Trypanosoma cruzi Uncharacterized protein (Tc00.1047053506123.70)

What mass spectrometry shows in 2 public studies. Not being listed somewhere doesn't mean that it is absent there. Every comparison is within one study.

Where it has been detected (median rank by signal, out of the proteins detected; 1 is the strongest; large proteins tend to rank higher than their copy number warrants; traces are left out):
- cultured cells; rank 1000 of 1900 (1 study)
- epimastigotes; rank 2800 of 7500 (1 study)
- trypomastigotes; rank 2100 of 3400 (1 study)